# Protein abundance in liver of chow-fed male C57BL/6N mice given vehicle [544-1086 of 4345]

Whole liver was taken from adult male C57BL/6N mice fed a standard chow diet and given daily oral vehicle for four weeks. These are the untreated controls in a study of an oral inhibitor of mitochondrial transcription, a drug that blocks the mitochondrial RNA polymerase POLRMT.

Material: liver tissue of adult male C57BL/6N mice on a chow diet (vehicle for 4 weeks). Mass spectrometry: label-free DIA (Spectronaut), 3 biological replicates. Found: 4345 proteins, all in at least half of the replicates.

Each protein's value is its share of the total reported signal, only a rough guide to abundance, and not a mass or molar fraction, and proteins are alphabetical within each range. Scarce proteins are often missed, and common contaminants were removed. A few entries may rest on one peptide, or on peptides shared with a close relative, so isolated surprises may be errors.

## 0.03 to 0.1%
- Acad11 – Acyl-CoA dehydrogenase family member 11
- Acp1 – Low molecular weight phosphotyrosine protein phosphatase
- Agxt2 – Alanine--glyoxylate aminotransferase 2, mitochondrial
- Akr7a2 – Aflatoxin B1 aldehyde reductase member 2
- Aldh3a2 – Aldehyde dehydrogenase family 3 member A2
- Amacr – Alpha-methylacyl-CoA racemase
- Arf3/Arf1 – ADP-ribosylation factor 3
- C3 – Complement C3
- Chchd3 – MICOS complex subunit Mic19
- Cndp2 – Cytosolic non-specific dipeptidase
- Cyp2a5 – Cytochrome P450
- Cyp2c40 – Cytochrome P450 2C40
- Ebp – 3-beta-hydroxysteroid-Delta(8),Delta(7)-isomerase
- Ech1 – Delta(3,5)-Delta(2,4)-dienoyl-CoA isomerase, mitochondrial
- Eef1b – Elongation factor 1-beta
- Eftud2 – 116 kDa U5 small nuclear ribonucleoprotein component
- Fgg – Fibrinogen gamma chain
- Galk1 – Galactokinase
- Ganab – Neutral alpha-glucosidase AB
- Gapdhrt – Glyceraldehyde-3-phosphate dehydrogenase
- Gclc – Glutamate--cysteine ligase catalytic subunit
- Gpd1l – Glycerol-3-phosphate dehydrogenase 1-like protein
- Gsta4 – Glutathione S-transferase A4
- Gstk1 – Glutathione S-transferase kappa 1
- Hnrnpab – Heterogeneous nuclear ribonucleoprotein A/B
- Hnrnpd – Heterogeneous nuclear ribonucleoprotein D0
- Ldhd – Probable D-lactate dehydrogenase, mitochondrial
- Mup3 – Major urinary protein 25
- Ncl – Nucleolin
- Ndufa2 – NADH dehydrogenase [ubiquinone] 1 alpha subcomplex subunit 2
- Pgls – 6-phosphogluconolactonase
- Phyh – Phytanoyl-CoA dioxygenase, peroxisomal
- Pnp – Purine nucleoside phosphorylase
- Ppid – Peptidyl-prolyl cis-trans isomerase D
- Psma1 – Proteasome subunit alpha type-1
- Psma5 – Proteasome subunit alpha type-5
- Psma7 – Proteasome subunit alpha type-7
- Ptges3 – Prostaglandin E synthase 3
- Ran – GTP-binding nuclear protein Ran
- Rpl29 – Large ribosomal subunit protein eL29
- Rpl36 – Large ribosomal subunit protein eL36
- Rpl5 – Large ribosomal subunit protein uL18
- Rplp1 – Large ribosomal subunit protein P1
- Sds – L-serine dehydratase/L-threonine deaminase
- Sec61a1 – Protein transport protein Sec61 subunit alpha isoform 1
- Sfxn1 – Sideroflexin-1
- Slc25a10 – Mitochondrial dicarboxylate carrier
- Slc25a15 – Mitochondrial ornithine transporter 1
- St13 – Hsc70-interacting protein
- Stt3a – Dolichyl-diphosphooligosaccharide--protein glycosyltransferase subunit STT3A
- Tmt1a – Methyltransferase like 7A1
- Trap1 – Heat shock protein 75 kDa, mitochondrial
- Uba1 – Ubiquitin-like modifier-activating enzyme 1
- Ube2v1 – Ubiquitin-conjugating enzyme E2 variant 1
- Xdh – Xanthine dehydrogenase/oxidase

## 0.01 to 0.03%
- Aadat – Kynurenine/alpha-aminoadipate aminotransferase, mitochondrial
- Aars1 – Alanine--tRNA ligase, cytoplasmic
- Abcb11 – Bile salt export pump
- Acaca – Acetyl-CoA carboxylase 1
- Acad8 – Isobutyryl-CoA dehydrogenase, mitochondrial
- Acad9 – Complex I assembly factor ACAD9, mitochondrial
- Acadsb – Short/branched chain specific acyl-CoA dehydrogenase, mitochondrial
- Acbd5 – Acyl-CoA-binding domain-containing protein 5
- Acot12 – Acetyl-coenzyme A thioesterase
- Acot13 – Acyl-coenzyme A thioesterase 13
- Acot2 – Acyl-coenzyme A thioesterase 2, mitochondrial
- Acot3 – Acyl-coenzyme A thioesterase 3
- Acsm5 – Acyl-coenzyme A synthetase ACSM5, mitochondrial
- Acss2 – Acetyl-coenzyme A synthetase, cytoplasmic
- Acy3 – N-acyl-aromatic-L-amino acid amidohydrolase (carboxylate-forming)
- Adi1 – Acireductone dioxygenase
- Agmat – Guanidino acid hydrolase, mitochondrial
- Ak4 – Adenylate kinase 4, mitochondrial
- Akr1d1 – Aldo-keto reductase family 1 member D1
- Aldh1b1 – Aldehyde dehydrogenase X, mitochondrial
- Aldh5a1 – Succinate-semialdehyde dehydrogenase, mitochondrial
- Amt – Aminomethyltransferase, mitochondrial
- Anp32b – Acidic leucine-rich nuclear phosphoprotein 32 family member B
- Anxa7 – Annexin A7
- Aox1 – aldehyde oxidase
- Ap1b1 – AP-1 complex subunit beta-1
- Ap2a1 – AP-2 complex subunit alpha-1
- Ap2a2 – AP-2 complex subunit alpha-2
- Ap2m1 – AP-2 complex subunit mu
- Apeh – Acylamino-acid-releasing enzyme
- Apoc1 – Apolipoprotein C-I
- Aqp1 – Aquaporin-1
- Aqp9 – Aquaporin-9
- Arcn1 – Coatomer subunit delta
- Arf4 – ADP-ribosylation factor 4
- Arfgap2 – ADP-ribosylation factor GTPase-activating protein 2
- Arhgdia – Rho GDP-dissociation inhibitor 1
- Arpc3 – Actin-related protein 2/3 complex subunit 3
- Arpc4 – Actin-related protein 2/3 complex subunit 4
- Arpc5 – Actin-related protein 2/3 complex subunit 5
- Asgr1 – Asialoglycoprotein receptor 1
- Asgr2 – Asialoglycoprotein receptor 2
- Atad3a – ATPase family AAA domain-containing protein 3A
- Atic – Bifunctional purine biosynthesis protein ATIC
- Atp11c – Phospholipid-transporting ATPase 11C
- Atp1b1 – Sodium/potassium-transporting ATPase subunit beta-1
- Atp2a2 – Sarcoplasmic/endoplasmic reticulum calcium ATPase 2
- Atp5f1e – ATP synthase F(1) complex subunit epsilon, mitochondrial
- Atp5mk – ATP synthase F(0) complex subunit k, mitochondrial
- Baat – Bile acid-CoA:amino acid N-acyltransferase
- Bbox1 – Gamma-butyrobetaine dioxygenase
- Bcap31 – B-cell receptor-associated protein 31
- Bckdha – 2-oxoisovalerate dehydrogenase subunit alpha
- Bckdhb – 2-oxoisovalerate dehydrogenase subunit beta, mitochondrial
- Bsg – Basigin
- Btf3l4 – Transcription factor BTF3 homolog 4
- C8g – Complement component C8 gamma chain
- Cald1 – Caldesmon 1
- Cand1 – Cullin-associated NEDD8-dissociated protein 1
- Caprin1 – Caprin-1
- Capzb – F-actin-capping protein subunit beta
- Cbr4 – 3-oxoacyl-[acyl-carrier-protein] reductase
- Ccs – Copper chaperone for superoxide dismutase
- Cct2 – T-complex protein 1 subunit beta
- Cct3 – T-complex protein 1 subunit gamma
- Cct4 – T-complex protein 1 subunit delta
- Cct6a – T-complex protein 1 subunit zeta
- Cct7 – T-complex protein 1 subunit eta
- Cd99 – CD99 antigen
- Cept1 – Choline/ethanolaminephosphotransferase 1
- Ces2e – Pyrethroid hydrolase Ces2e
- Cfl2 – Cofilin-2
- Cisd2 – CDGSH iron-sulfur domain-containing protein 2
- Cisd3 – CDGSH iron-sulfur domain-containing protein 3, mitochondrial
- Clpx – ATP-dependent clpX-like chaperone, mitochondrial
- Clta – Clathrin light chain
- Cltb – Clathrin light chain B
- Clybl – Citramalyl-CoA lyase, mitochondrial
- Cmas – N-acylneuraminate cytidylyltransferase
- Cmbl – Carboxymethylenebutenolidase homolog
- Cnpy2 – Protein canopy homolog 2
- Coasy – Bifunctional coenzyme A synthase
- Copa – Coatomer subunit alpha
- Copb2 – Coatomer subunit beta'
- Copg1 – Coatomer subunit gamma-1
- Coq8a – Atypical kinase COQ8A, mitochondrial
- Coq9 – Ubiquinone biosynthesis protein COQ9, mitochondrial
- Cox6a1 – Cytochrome c oxidase subunit 6A1, mitochondrial
- Cox7c – Cytochrome c oxidase subunit 7C, mitochondrial
- Cpne3 – Copine-3
- Cpox – Oxygen-dependent coproporphyrinogen-III oxidase, mitochondrial
- Cpt1a – Carnitine O-palmitoyltransferase 1, liver isoform
- Crip2 – Cysteine-rich protein 2
- Crot – Peroxisomal carnitine O-octanoyltransferase
- Ctsd – Cathepsin D
- Ctsh – Pro-cathepsin H
- Cyb5b – Cytochrome b5 type B
- Cyp2c23 – Cytochrome P450 2C44
- Cyp2c37 – Cytochrome P450 2C37
- Cyp2c54 – Cytochrome P450 2C54
- Cyp2c67 – Cytochrome P450, family 2, subfamily c, polypeptide 67
- Cyp2c70 – Cytochrome P450 2C70
- Cyp2d22 – Cytochrome P450
- Cyp2j5 – Cytochrome P450 2J5
- Cyp3a13 – Cytochrome P450 3A13
- Cyp7b1 – Cytochrome P450 7B1
- Cyp8b1 – 7-alpha-hydroxycholest-4-en-3-one 12-alpha-hydroxylase
- Dad1 – Dolichyl-diphosphooligosaccharide--protein glycosyltransferase subunit DAD1
- Dars1 – Aspartate--tRNA ligase, cytoplasmic
- Dcxr – L-xylulose reductase
- Ddah1 – N(G),N(G)-dimethylarginine dimethylaminohydrolase 1
- Ddc – Aromatic-L-amino-acid decarboxylase
- Ddi2 – Protein DDI1 homolog 2
- Ddx39a – ATP-dependent RNA helicase DDX39A
- Ddx39b – Spliceosome RNA helicase Ddx39b
- Ddx5 – Probable ATP-dependent RNA helicase DDX5
- Decr2 – Peroxisomal 2,4-dienoyl-CoA reductase [(3E)-enoyl-CoA-producing]
- Dera – Deoxyribose-phosphate aldolase
- Dglucy – D-glutamate cyclase, mitochondrial
- Dhdh – Trans-1,2-dihydrobenzene-1,2-diol dehydrogenase
- Dhfr – Dihydrofolate reductase
- Dnaja1 – DnaJ homolog subfamily A member 1
- Dnaja3 – DnaJ homolog subfamily A member 3, mitochondrial
- Dnpep – Aspartyl aminopeptidase
- Dpp4 – Dipeptidyl peptidase 4
- Dpyd – Dihydropyrimidine dehydrogenase [NADP(+)]
- Dstn – Destrin
- Echdc1 – Ethylmalonyl-CoA decarboxylase
- Echdc2 – Enoyl-CoA hydratase domain-containing protein 2, mitochondrial
- Echdc3 – Enoyl-CoA hydratase domain-containing protein 3, mitochondrial
- Eci2 – Enoyl-CoA delta isomerase 2
- Egfr – Epidermal growth factor receptor
- Ehd3 – EH domain-containing protein 3
- Eif1 – Eukaryotic translation initiation factor 1
- Eif2s1 – Eukaryotic translation initiation factor 2 subunit 1
- Eif2s2 – Eukaryotic translation initiation factor 2 subunit 2
- Eif3c – Eukaryotic translation initiation factor 3 subunit C
- Eif3g – Eukaryotic translation initiation factor 3 subunit G
- Eif3j1 – Eukaryotic translation initiation factor 3 subunit J-A
- Eif3l – Eukaryotic translation initiation factor 3 subunit L
- Eif4a3 – Eukaryotic initiation factor 4A-III
- Eif4b – Eukaryotic translation initiation factor 4B
- Eif4h – Eukaryotic translation initiation factor 4H
- Endog – Endonuclease G, mitochondrial
- Enpep – Glutamyl aminopeptidase
- Eppk1 – Epiplakin
- Eprs1 – Bifunctional glutamate/proline--tRNA ligase
- Erh – Enhancer of rudimentary homolog
- Erp44 – Endoplasmic reticulum resident protein 44
- Faah – Fatty-acid amide hydrolase 1
- Fabp2 – Fatty acid-binding protein, intestinal
- Fahd1 – Oxaloacetate tautomerase FAHD1, mitochondrial
- Fam136a – Protein FAM136A
- Fam162a – Protein FAM162A
- Fam83h – Protein FAM83H
- Fech – Ferrochelatase, mitochondrial
- Fetub – Fetuin-B
- Fgb – Fibrinogen beta chain
- Fkbp1a – Peptidyl-prolyl cis-trans isomerase FKBP1A
- Fkbp2 – Peptidyl-prolyl cis-trans isomerase FKBP2
- Fmo1 – Flavin-containing monooxygenase 1
- Fn1 – Fibronectin
- Fth1 – Ferritin heavy chain
- Fubp1 – Far upstream element-binding protein 1
- G3bp2 – Ras GTPase-activating protein-binding protein 2
- Gamt – Guanidinoacetate N-methyltransferase
- Gapdhrt2 – Glyceraldehyde-3-phosphate dehydrogenase
- Gc – Vitamin D-binding protein
- Gchfr – GTP cyclohydrolase 1 feedback regulatory protein
- Gck – Hexokinase-4
- Gckr – Glucokinase regulatory protein
- Gcn1 – Stalled ribosome sensor GCN1
- Gfm1 – Elongation factor G, mitochondrial
- Gfus – GDP-L-fucose synthase
- Gk – Glycerol kinase
- Gldc – Glycine dehydrogenase (decarboxylating), mitochondrial
- Glod4 – Glyoxalase domain-containing protein 4
- Glrx – Glutaredoxin-1
- Glrx3 – Glutaredoxin-3
- Gls2 – Glutaminase liver isoform, mitochondrial
- Glyctk – Glycerate kinase
- Gm4952 – Glycine N-acyltransferase-like protein
- Gnb2 – Guanine nucleotide-binding protein G(I)/G(S)/G(T) subunit beta-2
- Gorasp2 – Golgi reassembly-stacking protein 2
- Gpd2 – Glycerol-3-phosphate dehydrogenase, mitochondrial
- Gpt2 – Alanine aminotransferase 2
- Grpel1 – GrpE protein homolog 1, mitochondrial
- Gspt1 – Eukaryotic peptide chain release factor GTP-binding subunit ERF3A
- Gsta2 – Glutathione S-transferase A2
- Gstm3 – Glutathione S-transferase Mu 3
- Gstm6 – Glutathione S-transferase Mu 6
- Gstt2 – Glutathione S-transferase theta-2
- Gstt3 – Glutathione S-transferase theta-3
- Gusb – Beta-glucuronidase
- Gys2 – Glycogen [starch] synthase, liver
- H1-5 – Histone H1.5
- H2-K1 – H-2 class I histocompatibility antigen, K-B alpha chain
- H2az1/H2az2 – Histone H2A.Z
- H6pd – GDH/6PGL endoplasmic bifunctional protein
- Hao1 – 2-Hydroxyacid oxidase 1
- Hdgf – Hepatoma-derived growth factor
- Hibch – 3-hydroxyisobutyryl-CoA hydrolase, mitochondrial
- Hm13 – Signal peptide peptidase
- Hmgb1 – High mobility group protein B1
- Hnrnpc – Heterogeneous nuclear ribonucleoproteins C1/C2
- Hnrnpf – Heterogeneous nuclear ribonucleoprotein F
- Hnrnph2 – Heterogeneous nuclear ribonucleoprotein H2
- Hnrnpl – Heterogeneous nuclear ribonucleoprotein L
- Hnrnpm – Heterogeneous nuclear ribonucleoprotein M
- Hp1bp3 – Heterochromatin protein 1-binding protein 3
- Hprt1 – Hypoxanthine-guanine phosphoribosyltransferase
- Hrg – Histidine-rich glycoprotein
- Hsd17b12 – Very-long-chain 3-oxoacyl-CoA reductase
- Hsd17b13 – 17-beta-hydroxysteroid dehydrogenase 13
- Hsd17b2 – Estradiol 17-beta-dehydrogenase 2
- Hsd17b8 – (3R)-3-hydroxyacyl-CoA dehydrogenase
- Hsd3b3 – 3 beta-hydroxysteroid dehydrogenase/Delta 5-->4-isomerase type 3
- Hsd3b5 – NADPH-dependent 3-keto-steroid reductase Hsd3b5
- Hsdl2 – Hydroxysteroid dehydrogenase-like protein 2
- Hspa1b – Heat shock 70 kDa protein 1B
- Hspa4 – Heat shock 70 kDa protein 4
- Hspg2 – Basement membrane-specific heparan sulfate proteoglycan core protein
- Hyou1 – Hypoxia up-regulated protein 1
- Iah1 – Isoamyl acetate-hydrolyzing esterase 1 homolog
- Ide
- Idh3a – Isocitrate dehydrogenase [NAD] subunit alpha, mitochondrial
- Idi1 – Isopentenyl-diphosphate Delta-isomerase 1
- Igha – Immunoglobulin heavy constant alpha
- Igkc – Immunoglobulin kappa constant
- Igkv12-41 – Immunoglobulin kappa chain variable 12-41
- Iigp1 – Interferon-inducible GTPase 1
- Immt – MICOS complex subunit Mic60
- Impa1 – Inositol monophosphatase 1
- Iqgap1 – Ras GTPase-activating-like protein IQGAP1
- Iqgap2 – Ras GTPase-activating-like protein IQGAP2
- Iscu – Iron-sulfur cluster assembly enzyme ISCU
- Isoc1 – Isochorismatase domain-containing protein 1
- Itpr2 – Inositol 1,4,5-trisphosphate-gated calcium channel ITPR2
- Kng1 – Kininogen-1
- Kpnb1 – Importin subunit beta-1
- Kyat1 – Kynurenine--oxoglutarate transaminase 1
- Kyat3 – Kynurenine--oxoglutarate transaminase 3
- Lactb – Serine beta-lactamase-like protein LACTB, mitochondrial
- Lasp1 – LIM and SH3 domain protein 1
- Letm1 – Mitochondrial proton/calcium exchanger protein
- Lgsn – Lengsin
- Lman2 – Vesicular integral-membrane protein VIP36
- Lonp1 – Lon protease homolog, mitochondrial
- Lrpprc – Leucine-rich PPR motif-containing protein, mitochondrial
- Lta4h – Leukotriene A-4 hydrolase
- Lypla1 – Acyl-protein thioesterase 1
- Lypla2 – Acyl-protein thioesterase 2
- Macrod1 – ADP-ribose glycohydrolase MACROD1
- Man2a1 – Alpha-mannosidase 2
- Manf – Mesencephalic astrocyte-derived neurotrophic factor
- Matr3 – Matrin-3
- Mavs – Mitochondrial antiviral-signaling protein
- Mccc1 – Methylcrotonoyl-CoA carboxylase subunit alpha, mitochondrial
- Mccc2 – Methylcrotonoyl-CoA carboxylase beta chain, mitochondrial
- Mcfd2 – Multiple coagulation factor deficiency protein 2 homolog
- Mia3 – Transport and Golgi organization protein 1 homolog
- Mmut – Methylmalonyl-CoA mutase, mitochondrial
- Mogs – Mannosyl-oligosaccharide glucosidase
- Mpc2 – Mitochondrial pyruvate carrier 2
- Mpst – 3-mercaptopyruvate sulfurtransferase
- Mrpl12 – Large ribosomal subunit protein bL12m
- mt-Nd3 – NADH-ubiquinone oxidoreductase chain 3
- Mtarc1 – Mitochondrial amidoxime-reducing component 1
- Mtpn – Myotrophin
- Mug1 – Murinoglobulin-1
- Mvp – Major vault protein
- Myh9 – Myosin-9
- Myl12b – Myosin regulatory light chain 12B
- Naca – Nascent polypeptide-associated complex subunit alpha, muscle-specific form
- Nadk2 – NAD kinase 2, mitochondrial
- Nampt – Nicotinamide phosphoribosyltransferase
- Ndufa10 – NADH dehydrogenase [ubiquinone] 1 alpha subcomplex subunit 10, mitochondrial
- Ndufa12 – NADH dehydrogenase [ubiquinone] 1 alpha subcomplex subunit 12
- Ndufa13 – NADH dehydrogenase [ubiquinone] 1 alpha subcomplex subunit 13
- Ndufa5 – NADH dehydrogenase [ubiquinone] 1 alpha subcomplex subunit 5
- Ndufa7 – NADH dehydrogenase [ubiquinone] 1 alpha subcomplex subunit 7
- Ndufa8 – NADH dehydrogenase [ubiquinone] 1 alpha subcomplex subunit 8
- Ndufa9 – NADH dehydrogenase [ubiquinone] 1 alpha subcomplex subunit 9, mitochondrial
- Ndufab1 – Acyl carrier protein, mitochondrial
- Ndufb1 – NADH dehydrogenase [ubiquinone] 1 beta subcomplex subunit 1
- Ndufb10 – NADH dehydrogenase [ubiquinone] 1 beta subcomplex subunit 10
- Ndufb3 – NADH dehydrogenase [ubiquinone] 1 beta subcomplex subunit 3
- Ndufb5 – NADH dehydrogenase [ubiquinone] 1 beta subcomplex subunit 5, mitochondrial
- Ndufb6 – NADH dehydrogenase [ubiquinone] 1 beta subcomplex subunit 6
- Ndufb7 – NADH dehydrogenase [ubiquinone] 1 beta subcomplex subunit 7
- Ndufb8 – NADH dehydrogenase [ubiquinone] 1 beta subcomplex subunit 8, mitochondrial
- Ndufc2 – NADH dehydrogenase [ubiquinone] 1 subunit C2
- Ndufs3 – NADH dehydrogenase [ubiquinone] iron-sulfur protein 3, mitochondrial
- Ndufs4 – NADH dehydrogenase [ubiquinone] iron-sulfur protein 4, mitochondrial
- Ndufs5 – NADH dehydrogenase [ubiquinone] iron-sulfur protein 5
- Ndufs6 – NADH dehydrogenase [ubiquinone] iron-sulfur protein 6, mitochondrial
- Ndufs7 – NADH dehydrogenase [ubiquinone] iron-sulfur protein 7, mitochondrial
- Ndufs8 – NADH dehydrogenase [ubiquinone] iron-sulfur protein 8, mitochondrial
- Ndufv1 – NADH dehydrogenase [ubiquinone] flavoprotein 1, mitochondrial
- Ndufv2 – NADH dehydrogenase [ubiquinone] flavoprotein 2, mitochondrial
- Ndufv3 – NADH dehydrogenase [ubiquinone] flavoprotein 3, mitochondrial
- Nedd8 – Ubiquitin-like protein NEDD8
- Nfu1 – NFU1 iron-sulfur cluster scaffold homolog, mitochondrial
- Nit1 – Deaminated glutathione amidase
- Nnt – NAD(P) transhydrogenase, mitochondrial
- Nono – Non-POU domain-containing octamer-binding protein
- Npm1 – Nucleophosmin
- Nqo2 – Ribosyldihydronicotinamide dehydrogenase [quinone]
- Nucb1 – Nucleobindin-1
- Ociad1 – OCIA domain-containing protein 1
- Ola1 – Obg-like ATPase 1
- Ostc – Oligosaccharyltransferase complex subunit OSTC
- Pabpc1 – Polyadenylate-binding protein 1
- Paics – Bifunctional phosphoribosylaminoimidazole carboxylase/phosphoribosylaminoimidazole succinocarboxamide synthetase
- Papss2 – Bifunctional 3'-phosphoadenosine 5'-phosphosulfate synthase 2
- Pcbd2 – 4a-hydroxytetrahydrobiopterin dehydratase
- Pdap1 – 28 kDa heat- and acid-stable phosphoprotein
- Pdia5 – Protein disulfide-isomerase A5
- Pdxk – Pyridoxal kinase
- Pdzk1 – Na(+)/H(+) exchange regulatory cofactor NHE-RF3
- Pgd – 6-phosphogluconate dehydrogenase, decarboxylating
- Pgghg – Protein-glucosylgalactosylhydroxylysine glucosidase
- Plec – Plectin
- Plpbp – Pyridoxal phosphate homeostasis protein
- Pls3 – Plastin-3
- Pm20d1 – N-fatty-acyl-amino acid synthase/hydrolase PM20D1
- Pmm2 – Phosphomannomutase 2
- Ppa2 – Inorganic pyrophosphatase 2, mitochondrial
- Ppif – Peptidyl-prolyl cis-trans isomerase F, mitochondrial
- Ppp2ca – Serine/threonine-protein phosphatase 2A catalytic subunit alpha isoform
- Ppp2r1a – Serine/threonine-protein phosphatase 2A 65 kDa regulatory subunit A alpha isoform
- Prdx4 – Peroxiredoxin-4
- Prodh – Proline dehydrogenase 1, mitochondrial
- Psma2 – Proteasome subunit alpha type-2
- Psma3 – Proteasome subunit alpha type-3
- Psma4 – Proteasome subunit alpha type-4
- Psma6 – Proteasome subunit alpha type-6
- Psmb1 – Proteasome subunit beta type-1
- Psmb2 – Proteasome subunit beta type-2
- Psmb4 – Proteasome subunit beta type-4
- Psmb6 – Proteasome subunit beta type-6
- Psmb7 – Proteasome subunit beta type-7
- Psmc1 – 26S proteasome regulatory subunit 4
- Psmc2 – 26S proteasome regulatory subunit 7
- Psmc3 – 26S proteasome regulatory subunit 6A
- Psmc4 – 26S proteasome regulatory subunit 6B
- Psmc5 – 26S proteasome regulatory subunit 8
- Psmd1 – 26S proteasome non-ATPase regulatory subunit 1
- Psmd13 – 26S proteasome non-ATPase regulatory subunit 13
- Psmd2 – 26S proteasome non-ATPase regulatory subunit 2
- Psmd3 – 26S proteasome non-ATPase regulatory subunit 3
- Psmd6 – 26S proteasome non-ATPase regulatory subunit 6
- Psmd7 – 26S proteasome non-ATPase regulatory subunit 7
- Psmd8 – 26S proteasome non-ATPase regulatory subunit 8
- Psme2 – Proteasome activator complex subunit 2
- Psmg2 – Proteasome assembly chaperone 2
- Ptbp1 – Polypyrimidine tract-binding protein 1
- Pter – N-acetyltaurine hydrolase
- Ptgr2 – Prostaglandin reductase 2
- Ptgr3 – Prostaglandin reductase-3
- Ptma – Prothymosin alpha
- Pura – Transcriptional activator protein Pur-alpha
- Pycr3 – Pyrroline-5-carboxylate reductase 3
- Rab11b – Ras-related protein Rab-11B
- Rab14 – Ras-related protein Rab-14
- Rab1b – Ras-related protein Rab-1B
- Rab5c – Ras-related protein Rab-5C
- Rab7a – Ras-related protein Rab-7a
- Rac1 – Ras-related C3 botulinum toxin substrate 1
- Rack1 – Small ribosomal subunit protein RACK1
- Rad23b – UV excision repair protein RAD23 homolog B
- Rap1b – Ras-related protein Rap-1b
- Rdh11 – Retinol dehydrogenase 11
- Rdh9 – Cis-retinol/androgen dehydrogenase type 3
- Rhoa – Transforming protein RhoA
- Rmdn3 – Regulator of microtubule dynamics protein 3
- Rpl18a – Large ribosomal subunit protein eL20
- Rpl21 – Large ribosomal subunit protein eL21
- Rpl30 – Large ribosomal subunit protein eL30
- Rpl32 – Large ribosomal subunit protein eL32
- Rpl34 – Large ribosomal subunit protein eL34
- Rpl36a – Large ribosomal subunit protein eL42
- Rpl9 – Large ribosomal subunit protein uL6
- Rpn2 – Dolichyl-diphosphooligosaccharide--protein glycosyltransferase subunit 2
- Rps17 – Small ribosomal subunit protein eS17
- Rps23 – Small ribosomal subunit protein uS12
- Rps24 – Small ribosomal subunit protein eS24
- Rps27 – Small ribosomal subunit protein eS27
- Rps7 – Small ribosomal subunit protein eS7
- Rtcb – RNA-splicing ligase RtcB homolog
- Sar1a – small monomeric GTPase
- Scarb2 – Lysosome membrane protein 2
- Scd1 – Acyl-CoA desaturase 1
- Scrn2 – Secernin-2
- Sec14l4 – SEC14-like protein 4
- Sec23a – Protein transport protein Sec23A
- Sec24d – SEC24 homolog D, COPII coat complex component
- Sec31a – Protein transport protein Sec31A
- Sec63 – Translocation protein SEC63 homolog
- Serbp1 – SERPINE1 mRNA-binding protein 1
- Serpina1b – Alpha-1-antitrypsin 1-2
- Serpina1e – Alpha-1-antitrypsin 1-5
- Sfpq – Splicing factor, proline- and glutamine-rich
- Skp1 – S-phase kinase-associated protein 1
- Slc22a28 – Predicted gene, EG434674
- Slc25a11 – Mitochondrial 2-oxoglutarate/malate carrier protein
- Slc25a22 – Mitochondrial glutamate carrier 1
- Slc2a2 – Solute carrier family 2, facilitated glucose transporter member 2
- Slc34a1/Slc34a2 – Sodium-dependent phosphate transport protein 2A
- Slc35a3 – Solute carrier family 35 (UDP-N-acetylglucosamine (UDP-GlcNAc) transporter), member 3
- Slc37a4 – Solute carrier family 37 (glucose-6-phosphate transporter), member 4
- Slc38a3 – Sodium-coupled neutral amino acid transporter 3
- Slco1a1 – Solute carrier organic anion transporter family member 1A1
- Slco1b2 – Solute carrier organic anion transporter family member 1B2
- Snu13 – NHP2-like protein 1
- Sptan1 – Spectrin alpha chain, non-erythrocytic 1
- Srm – Spermidine synthase
- Srsf2 – Serine/arginine-rich splicing factor 2
- Srsf3 – Serine/arginine-rich splicing factor 3
- Srsf6 – Serine/arginine-rich splicing factor 6
- Srsf7 – Serine/arginine-rich splicing factor 7
- Ssr3 – Translocon-associated protein subunit gamma
- Ssr4 – Translocon-associated protein subunit delta
- Stbd1 – Starch-binding domain-containing protein 1
- Stip1 – Stress-induced-phosphoprotein 1
- Sult1b1 – Sulfotransferase 1B1
- Sult1d1 – Sulfotransferase 1 family member D1
- Sumo3 – Small ubiquitin-related modifier 3
- Surf4 – Surfeit locus protein 4
- Syncrip – Heterogeneous nuclear ribonucleoprotein Q
- Tagln2 – Transgelin-2
- Tars1 – Threonine--tRNA ligase 1, cytoplasmic
- Tbca – Tubulin-specific chaperone A
- Tcp1 – T-complex protein 1 subunit alpha
- Tdo2 – Tryptophan 2,3-dioxygenase
- Tgm2 – Protein-glutamine gamma-glutamyltransferase 2
- Timm13 – Mitochondrial import inner membrane translocase subunit Tim13
- Timm8a1 – Mitochondrial import inner membrane translocase subunit Tim8 A
- Tln1 – Talin-1
- Tmed10 – Transmembrane emp24 domain-containing protein 10
- Tmem14c – Transmembrane protein 14C
- Tmem19 – Transmembrane protein 19
- Tmem30a – Cell cycle control protein 50A
- Tmem74 – Transmembrane protein 74
- Tmsb10 – Thymosin beta-10
- Tomm70 – Mitochondrial import receptor subunit TOM70
- Tpmt – Thiopurine S-methyltransferase
- Tpp1 – Tripeptidyl-peptidase 1
- Tpp2 – Tripeptidyl-peptidase 2
- Tpt1 – Translationally-controlled tumor protein
- Ttc38 – Tetratricopeptide repeat protein 38
- Ttc39c – Tetratricopeptide repeat protein 39C
- Ttpa – Alpha-tocopherol transfer protein
- Tuba8 – Tubulin alpha-8 chain
- Tubb5 – Tubulin beta-5 chain
- Txndc5 – Thioredoxin domain-containing protein 5
- Txnl1 – Thioredoxin-like protein 1
- Txnrd1 – Thioredoxin reductase 1, cytoplasmic
- Ube2d3/Ube2d2 – Ubiquitin-conjugating enzyme E2 D3
- Ube2l3 – Ubiquitin-conjugating enzyme E2 L3
- Ube2n – Ubiquitin-conjugating enzyme E2 N
- Ubxn1 – UBX domain-containing protein 1
- Ugt1a6 – UDP-glucuronosyltransferase 1A6
- Ugt1a6b – UDP-glucuronosyltransferase
- Ugt3a1 – UDP-glucuronosyltransferase 3A1
- Ugt3a2 – UDP-glucuronosyltransferase 3A2
- Upb1 – Beta-ureidopropionase
- Uqcr10 – Cytochrome b-c1 complex subunit 9
- Urad – 2-oxo-4-hydroxy-4-carboxy-5-ureidoimidazoline decarboxylase
- Urod – Uroporphyrinogen decarboxylase
- Uso1 – General vesicular transport factor p115
- Usp5 – Ubiquitin carboxyl-terminal hydrolase 5
- Vapa – Vesicle-associated membrane protein-associated protein A
- Vapb – Vesicle-associated membrane protein-associated protein B
- Vars1 – Valine--tRNA ligase
- Vcl – Vinculin
- Vdac2 – Non-selective voltage-gated ion channel VDAC2
- Vdac3 – Non-selective voltage-gated ion channel VDAC3
- Vps26a – Vacuolar protein sorting-associated protein 26A
- Vwa8 – von Willebrand factor A domain-containing protein 8
- Wdr1 – WD repeat-containing protein 1
- Yars1 – Tyrosine--tRNA ligase, cytoplasmic
- Ybx1 – Y-box-binding protein 1
- Ywhab – 14-3-3 protein beta/alpha
- Ywhae – 14-3-3 protein epsilon
- Ywhag – 14-3-3 protein gamma
- Ywhah – 14-3-3 protein eta
- Ywhaq – 14-3-3 protein theta